Mus musculus Pgf (Placenta growth factor)

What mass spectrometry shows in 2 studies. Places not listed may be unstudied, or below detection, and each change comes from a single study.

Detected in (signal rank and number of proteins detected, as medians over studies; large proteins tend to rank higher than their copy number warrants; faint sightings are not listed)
  tear fluid [no. 390 of 1100 (1 study)]

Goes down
  conditioned medium of cultured pancreatic cancer cells derived from KPCP mouse tumors; BB94 vs DMSO: 2-fold (n=3)
  tear fluid of C57BL/6 mice; female vs male, in young mice: quantified only in young male (n=9)
  tear fluid of C57BL/6 mice; female vs male, in aged mice: quantified only in aged male (n=9)